Compounds identified in fecal pellets of DBA/2J mice treated with paroxetine or vehicle

Adult DBA/2J mice received daily paroxetine, a selective serotonin reuptake inhibitor antidepressant, or vehicle for two weeks. Fecal pellets were collected after one and two weeks as a window on gut microbial metabolism. Pellet extracts were profiled by untargeted reversed-phase LC-MS/MS in positive mode, and compounds were named by matching their fragment spectra to reference libraries. Runs from both treatment groups and both time points are pooled here.

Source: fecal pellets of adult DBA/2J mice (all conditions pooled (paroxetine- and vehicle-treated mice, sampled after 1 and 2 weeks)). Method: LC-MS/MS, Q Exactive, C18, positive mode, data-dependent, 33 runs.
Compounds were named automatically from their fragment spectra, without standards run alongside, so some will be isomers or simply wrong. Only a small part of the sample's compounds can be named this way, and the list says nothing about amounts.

Equol | found in 33 of 33 runs
Valylproline | found in 33 of 33 runs
Lumichrome | found in 32 of 33 runs
O-Desmethylangolensin | found in 32 of 33 runs
Arginine | found in 31 of 33 runs
Methionine | found in 31 of 33 runs
Glycyl-phenylalanine | found in 30 of 33 runs
Thr-Phe | found in 30 of 33 runs
Cholic acid | found in 29 of 33 runs
12-Ketolithocholic acid | found in 28 of 33 runs
Tyrosyl-proline | found in 27 of 33 runs
Gly-Tyr | found in 26 of 33 runs
Serylphenylalanine | found in 22 of 33 runs
Trp-Trp | found in 22 of 33 runs
Trp-Phe | found in 19 of 33 runs
Valylphenylalanine | found in 19 of 33 runs
Asp-Phe | found in 18 of 33 runs
Diferuloylputrescine | found in 18 of 33 runs
Glycyl-Valine | found in 16 of 33 runs
N1-Acetylspermidine | found in 15 of 33 runs
Enterolactone | found in 12 of 33 runs
Tyrosine | found in 12 of 33 runs
Met-Phe | found in 6 of 33 runs
Val-Trp | found in 6 of 33 runs
3a-7,12-Diketo-cholanic acid | found in 5 of 33 runs
Pro-Val | found in 5 of 33 runs
Asparaginyl-phenylalanine | found in 3 of 33 runs
Enterodiol | found in 3 of 33 runs
Gly-Met | found in 3 of 33 runs
Phenylalanyl-tryptophan | found in 3 of 33 runs
Prolylarginine | found in 3 of 33 runs
Thr-Met | found in 3 of 33 runs
Glu-Tyr | found in 2 of 33 runs
Thr-Pro | found in 2 of 33 runs
Val-Tyr | found in 2 of 33 runs

Several entries are products of gut bacteria acting on plant compounds in the chow: equol and O-desmethylangolensin come from soy isoflavones, and enterolactone and enterodiol come from dietary lignans. Many short dipeptides and the bile acids cholic acid and 12-ketolithocholic acid were also matched. The runs are repeat samplings of the same mice after one and two weeks, so they represent fewer individual animals than their number suggests.